**psaE, Photosystem I reaction center subunit IV, Phaeodactylum tricornutum**

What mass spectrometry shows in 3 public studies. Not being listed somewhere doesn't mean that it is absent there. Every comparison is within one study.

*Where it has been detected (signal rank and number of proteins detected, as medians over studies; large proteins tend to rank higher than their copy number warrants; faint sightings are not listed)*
* cultured cells (Phaeodactylum tricornutum with Rhodophyticola sp.)	no. 140 of 4600 (1 study)
* cultured cells (Phaeodactylum tricornutum with Marinobacter sp.)	no. 150 of 4300 (1 study)
* cultured cells	no. 140 of 3800 (3 studies, 110 to 890)

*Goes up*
* nitrogen starvation (no nitrate) vs nitrogen-rich medium, 7 days — cultured Phaeodactylum tricornutum cells — 2.2x (n=3)